# CSTF2T (CSTF2 protein) in Bos taurus [G3MZ78]

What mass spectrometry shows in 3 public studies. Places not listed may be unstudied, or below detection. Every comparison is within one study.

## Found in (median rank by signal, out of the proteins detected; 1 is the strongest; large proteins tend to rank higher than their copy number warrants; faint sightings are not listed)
- MDBK cells (Bos taurus with Caprine alphaherpesvirus 1) | #1800 of 3100 (1 study)
- MDBK cells | #1800 of 3100 (1 study)
- arcuate nucleus | #2300 of 4300 (1 study)

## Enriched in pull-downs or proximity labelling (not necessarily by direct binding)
- immunoprecipitates from bovine testis | anti-alpha4s pull-down vs OX8 control antibody pull-down | 5.6x (n=4)